Macaca mulatta C1R, Complement C1r subcomponent

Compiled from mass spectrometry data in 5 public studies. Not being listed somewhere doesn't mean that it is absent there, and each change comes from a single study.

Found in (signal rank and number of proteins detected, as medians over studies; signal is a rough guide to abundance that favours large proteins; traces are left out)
* cerebrospinal fluid — rank 77 of 750 (1 study)
* seminal plasma — rank 1100 of 1600 (1 study)
* aortic arch — rank 2100 of 4800 (1 study)
* femoral vein — rank 2000 of 3300 (1 study)
* thyroid gland — rank 2600 of 5000 (1 study)
* carotid artery — rank 2700 of 4500 (1 study)
* liver — rank 3100 of 4900 (1 study)
* skin of back — rank 3500 of 5300 (1 study)
* cecum — rank 4100 of 6500 (1 study)
* fallopian tube — rank 4200 of 6400 (1 study)

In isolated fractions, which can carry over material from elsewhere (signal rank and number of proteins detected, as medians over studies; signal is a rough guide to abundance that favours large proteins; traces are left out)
* blood plasma, depleted of abundant proteins — rank 63 of 300 (1 study)
* amniotic fluid, depleted of abundant proteins — rank 140 of 1300 (1 study)

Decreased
* albumin-depleted amniotic fluid from pregnant rhesus macaques; gestation day 110 vs day 85: 5.5-fold (n=7)
* albumin-depleted amniotic fluid from pregnant rhesus macaques; gestation day 135 vs day 85: 5.3-fold (n=7)